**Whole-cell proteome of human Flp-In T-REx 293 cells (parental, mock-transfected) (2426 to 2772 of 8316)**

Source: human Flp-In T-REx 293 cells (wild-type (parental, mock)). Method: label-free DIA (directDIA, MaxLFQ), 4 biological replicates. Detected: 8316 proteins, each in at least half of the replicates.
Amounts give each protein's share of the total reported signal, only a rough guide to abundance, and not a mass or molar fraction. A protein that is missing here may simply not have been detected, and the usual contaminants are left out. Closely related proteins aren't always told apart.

| rank | gene name | abundance (ppm) |
| --- | --- | --- |
| 2426 | UBQLN2 | 41 |
| 2427 | PFDN1 | 41 |
| 2428 | SEC24B | 41 |
| 2429 | ABCD3 | 41 |
| 2430 | VAMP8 | 41 |
| 2431 | GTF2H4 | 41 |
| 2432 | ZNF768 | 41 |
| 2433 | PAXBP1 | 41 |
| 2434 | NDUFB11 | 41 |
| 2435 | USP11 | 41 |
| 2436 | PALLD | 41 |
| 2437 | USP1 | 41 |
| 2438 | PDXK | 41 |
| 2439 | ACTR10 | 41 |
| 2440 | NOL6 | 41 |
| 2441 | MLLT1 | 41 |
| 2442 | SUDS3 | 41 |
| 2443 | PDCD6 | 41 |
| 2444 | GNPNAT1 | 41 |
| 2445 | NHP2 | 41 |
| 2446 | EXOC7 | 41 |
| 2447 | GPAT3 | 41 |
| 2448 | PHF8 | 41 |
| 2449 | PAK1 | 41 |
| 2450 | SH3GLB1 | 41 |
| 2451 | ESF1 | 41 |
| 2452 | LYPLAL1 | 40 |
| 2453 | AFF4 | 40 |
| 2454 | FANCD2 | 40 |
| 2455 | STK24 | 40 |
| 2456 | POLR3A | 40 |
| 2457 | INTS5 | 40 |
| 2458 | DGKE | 40 |
| 2459 | FMR1 | 40 |
| 2460 | GTF3C4 | 40 |
| 2461 | NUDT16L1 | 40 |
| 2462 | APPL1 | 40 |
| 2463 | RTF2 | 40 |
| 2464 | ABLIM1 | 40 |
| 2465 | WFS1 | 40 |
| 2466 | SEC24C | 40 |
| 2467 | MRPS18B | 40 |
| 2468 | PCF11 | 40 |
| 2469 | HIP1 | 40 |
| 2470 | ZFYVE16 | 40 |
| 2471 | CNOT7 | 40 |
| 2472 | ASCC1 | 40 |
| 2473 | TSFM | 40 |
| 2474 | CSRP2 | 40 |
| 2475 | PYGL | 40 |
| 2476 | IST1 | 40 |
| 2477 | CRTAP | 40 |
| 2478 | AGPAT5 | 40 |
| 2479 | UFSP2 | 40 |
| 2480 | OGFOD1 | 40 |
| 2481 | NLN | 40 |
| 2482 | INTS3 | 40 |
| 2483 | TFDP1 | 40 |
| 2484 | GRWD1 | 40 |
| 2485 | PCNT | 40 |
| 2486 | ARID4B | 40 |
| 2487 | PRKAR1A | 40 |
| 2488 | RAB1B | 40 |
| 2489 | RECQL5 | 39 |
| 2490 | ABT1 | 39 |
| 2491 | KAT6A | 39 |
| 2492 | ARHGAP17 | 39 |
| 2493 | GPATCH8 | 39 |
| 2494 | PI4K2A | 39 |
| 2495 | TAF7 | 39 |
| 2496 | AKAP17A | 39 |
| 2497 | EVL | 39 |
| 2498 | RPRD2 | 39 |
| 2499 | XPO4 | 39 |
| 2500 | BRD7 | 39 |
| 2501 | TCAF1 | 39 |
| 2502 | TRIM24 | 39 |
| 2503 | SCYL1 | 39 |
| 2504 | USF2 | 39 |
| 2505 | SURF6 | 39 |
| 2506 | COG4 | 39 |
| 2507 | TRAFD1 | 39 |
| 2508 | ZNF318 | 39 |
| 2509 | GTPBP8 | 39 |
| 2510 | IFIT5 | 39 |
| 2511 | BAIAP2L1 | 39 |
| 2512 | KMT2A | 39 |
| 2513 | MRPL43 | 39 |
| 2514 | GEMIN6 | 39 |
| 2515 | RNF2 | 39 |
| 2516 | MACO1 | 39 |
| 2517 | SLC33A1 | 39 |
| 2518 | POGLUT2 | 39 |
| 2519 | KNSTRN | 39 |
| 2520 | TIMM13 | 39 |
| 2521 | CREBBP | 39 |
| 2522 | INTS6 | 39 |
| 2523 | GIPC1 | 39 |
| 2524 | NOTCH2 | 39 |
| 2525 | SMC5 | 39 |
| 2526 | CSTF2 | 39 |
| 2527 | MIPEP | 39 |
| 2528 | SLC2A1 | 39 |
| 2529 | COX6B1 | 39 |
| 2530 | ANLN | 39 |
| 2531 | UBE2V1 | 39 |
| 2532 | AGFG1 | 38 |
| 2533 | CLPP | 38 |
| 2534 | SNX3 | 38 |
| 2535 | NDC1 | 38 |
| 2536 | ERCC3 | 38 |
| 2537 | BCAT1 | 38 |
| 2538 | CUTC | 38 |
| 2539 | EHD3 | 38 |
| 2540 | NPTN | 38 |
| 2541 | PACSIN3 | 38 |
| 2542 | PCGF1 | 38 |
| 2543 | SRGAP2 | 38 |
| 2544 | SUV39H1 | 38 |
| 2545 | ALDH6A1 | 38 |
| 2546 | QRSL1 | 38 |
| 2547 | QPCTL | 38 |
| 2548 | SHOC2 | 38 |
| 2549 | CLK3 | 38 |
| 2550 | TIA1 | 38 |
| 2551 | EPHB2 | 38 |
| 2552 | TARBP1 | 38 |
| 2553 | CENPC | 38 |
| 2554 | CDC23 | 38 |
| 2555 | ATP2B4 | 38 |
| 2556 | RALBP1 | 38 |
| 2557 | PPID | 38 |
| 2558 | CDK5RAP1 | 38 |
| 2559 | TMOD3 | 38 |
| 2560 | GABPA | 38 |
| 2561 | PRKCD | 38 |
| 2562 | DPH1 | 38 |
| 2563 | MBLAC2 | 37 |
| 2564 | DNAJB4 | 37 |
| 2565 | CISD1 | 37 |
| 2566 | XPC | 37 |
| 2567 | TFG | 37 |
| 2568 | ZNF24 | 37 |
| 2569 | MMS19 | 37 |
| 2570 | MGA | 37 |
| 2571 | NAA10 | 37 |
| 2572 | TRIP4 | 37 |
| 2573 | GET3 | 37 |
| 2574 | HAUS6 | 37 |
| 2575 | PRPF4 | 37 |
| 2576 | WDR48 | 37 |
| 2577 | OBSL1 | 37 |
| 2578 | MTMR6 | 37 |
| 2579 | UBE2O | 37 |
| 2580 | GFM2 | 37 |
| 2581 | PC | 37 |
| 2582 | PPIL3 | 37 |
| 2583 | NKTR | 37 |
| 2584 | ACP2 | 37 |
| 2585 | TUBB6 | 37 |
| 2586 | THUMPD1 | 37 |
| 2587 | ZNF280C | 37 |
| 2588 | UBE2J2 | 37 |
| 2589 | ANAPC10 | 37 |
| 2590 | PCCB | 37 |
| 2591 | MAN2A1 | 37 |
| 2592 | SREK1 | 37 |
| 2593 | SYNGR1 | 37 |
| 2594 | SENP1 | 37 |
| 2595 | WARS2 | 36 |
| 2596 | UTP23 | 36 |
| 2597 | GPALPP1 | 36 |
| 2598 | EIF2B5 | 36 |
| 2599 | TAF6 | 36 |
| 2600 | CCNT1 | 36 |
| 2601 | PVR | 36 |
| 2602 | MYO18A | 36 |
| 2603 | FUCA2 | 36 |
| 2604 | NMNAT1 | 36 |
| 2605 | ZC3H7B | 36 |
| 2606 | DCTPP1 | 36 |
| 2607 | SVIP | 36 |
| 2608 | LSM14B | 36 |
| 2609 | VPS26B | 36 |
| 2610 | HMGN1 | 36 |
| 2611 | L3MBTL3 | 36 |
| 2612 | UBTF | 36 |
| 2613 | STARD3NL | 36 |
| 2614 | GMPPB | 36 |
| 2615 | OCIAD2 | 36 |
| 2616 | LIMS1 | 36 |
| 2617 | SNX17 | 36 |
| 2618 | DST | 36 |
| 2619 | YWHAH | 36 |
| 2620 | PNKP | 36 |
| 2621 | KIF1A | 36 |
| 2622 | GRIPAP1 | 36 |
| 2623 | MED1 | 36 |
| 2624 | TUBB2A | 36 |
| 2625 | NCR3LG1 | 36 |
| 2626 | KIF14 | 36 |
| 2627 | DNAJC3 | 36 |
| 2628 | WDR4 | 36 |
| 2629 | HPF1 | 36 |
| 2630 | INTS7 | 36 |
| 2631 | POLR3F | 36 |
| 2632 | EIF4ENIF1 | 36 |
| 2633 | PDXDC1 | 36 |
| 2634 | POLD3 | 36 |
| 2635 | NDRG1 | 35 |
| 2636 | GNAQ | 35 |
| 2637 | CDV3 | 35 |
| 2638 | VTI1B | 35 |
| 2639 | B3GAT3 | 35 |
| 2640 | DYNLRB1 | 35 |
| 2641 | STX5 | 35 |
| 2642 | DCUN1D5 | 35 |
| 2643 | PDXP | 35 |
| 2644 | MARK2 | 35 |
| 2645 | PTPRG | 35 |
| 2646 | GLE1 | 35 |
| 2647 | TTN | 35 |
| 2648 | PHF23 | 35 |
| 2649 | SLC27A4 | 35 |
| 2650 | ERBIN | 35 |
| 2651 | MCUB | 35 |
| 2652 | DDX28 | 35 |
| 2653 | SNX9 | 35 |
| 2654 | BCKDK | 35 |
| 2655 | RARS2 | 35 |
| 2656 | NIP7 | 35 |
| 2657 | SDR39U1 | 35 |
| 2658 | CEP55 | 35 |
| 2659 | WDR6 | 35 |
| 2660 | NME3 | 35 |
| 2661 | IRF2BPL | 35 |
| 2662 | TTF2 | 35 |
| 2663 | SMG9 | 35 |
| 2664 | SENP3 | 35 |
| 2665 | TRIM26 | 35 |
| 2666 | MBD1 | 35 |
| 2667 | PPCS | 35 |
| 2668 | GTF3C2 | 35 |
| 2669 | EXOSC5 | 35 |
| 2670 | APH1A | 35 |
| 2671 | CCDC97 | 35 |
| 2672 | PRRC2B | 35 |
| 2673 | ANAPC5 | 34 |
| 2674 | MRGBP | 34 |
| 2675 | EXOC8 | 34 |
| 2676 | EPHA2 | 34 |
| 2677 | PPFIA1 | 34 |
| 2678 | ZMYND8 | 34 |
| 2679 | ENSA | 34 |
| 2680 | DHRS7 | 34 |
| 2681 | DOCK7 | 34 |
| 2682 | STXBP3 | 34 |
| 2683 | JAK1 | 34 |
| 2684 | FHOD1 | 34 |
| 2685 | MRPS33 | 34 |
| 2686 | CD55 | 34 |
| 2687 | DIP2B | 34 |
| 2688 | ROCK2 | 34 |
| 2689 | SREK1IP1 | 34 |
| 2690 | POLRMT | 34 |
| 2691 | MOSPD2 | 34 |
| 2692 | NOA1 | 34 |
| 2693 | MAD1L1 | 34 |
| 2694 | TBC1D4 | 34 |
| 2695 | NFS1 | 34 |
| 2696 | USP33 | 34 |
| 2697 | DPP9 | 34 |
| 2698 | RAB6B | 34 |
| 2699 | CPPED1 | 34 |
| 2700 | COG2 | 34 |
| 2701 | MRPL58 | 34 |
| 2702 | TCF20 | 34 |
| 2703 | GPR89A/GPR89B | 34 |
| 2704 | TELO2 | 34 |
| 2705 | RBM15B | 34 |
| 2706 | NAPG | 34 |
| 2707 | MCMBP | 34 |
| 2708 | POGLUT1 | 34 |
| 2709 | DCTN3 | 34 |
| 2710 | NCDN | 34 |
| 2711 | RAB12 | 34 |
| 2712 | IWS1 | 34 |
| 2713 | DERA | 34 |
| 2714 | ITPR3 | 34 |
| 2715 | PBXIP1 | 34 |
| 2716 | PCDH7 | 34 |
| 2717 | NEMF | 34 |
| 2718 | HMBOX1 | 33 |
| 2719 | EDRF1 | 33 |
| 2720 | ZPR1 | 33 |
| 2721 | STAT3 | 33 |
| 2722 | PLPP3 | 33 |
| 2723 | GNA11 | 33 |
| 2724 | GUF1 | 33 |
| 2725 | RAB22A | 33 |
| 2726 | PHF2 | 33 |
| 2727 | MED27 | 33 |
| 2728 | TONSL | 33 |
| 2729 | SCPEP1 | 33 |
| 2730 | SLC25A4 | 33 |
| 2731 | VPS36 | 33 |
| 2732 | CAMSAP3 | 33 |
| 2733 | PDZD8 | 33 |
| 2734 | APLP2 | 33 |
| 2735 | HIRA | 33 |
| 2736 | TDP1 | 33 |
| 2737 | THBS1 | 33 |
| 2738 | MED4 | 33 |
| 2739 | CHP1 | 33 |
| 2740 | DIAPH3 | 33 |
| 2741 | FOXK1 | 33 |
| 2742 | CENPV | 33 |
| 2743 | MED20 | 33 |
| 2744 | PRKAB1 | 33 |
| 2745 | PDIA5 | 33 |
| 2746 | SLC25A14 | 33 |
| 2747 | HOXB9 | 33 |
| 2748 | OTULIN | 33 |
| 2749 | NEK9 | 33 |
| 2750 | SAP130 | 33 |
| 2751 | ALG9 | 33 |
| 2752 | DTNA | 33 |
| 2753 | SGPP1 | 33 |
| 2754 | CWC25 | 33 |
| 2755 | CDC20 | 33 |
| 2756 | ACSF3 | 33 |
| 2757 | FLVCR1 | 33 |
| 2758 | CNOT2 | 33 |
| 2759 | DERL2 | 33 |
| 2760 | MPI | 33 |
| 2761 | ARFIP1 | 33 |
| 2762 | GTPBP3 | 33 |
| 2763 | TMED4 | 33 |
| 2764 | PRIM1 | 33 |
| 2765 | TAF6L | 33 |
| 2766 | GOLGA3 | 33 |
| 2767 | PEX5 | 33 |
| 2768 | VPS35L | 32 |
| 2769 | GATB | 32 |
| 2770 | PTRH2 | 32 |
| 2771 | TRMT1L | 32 |
| 2772 | PCMT1 | 32 |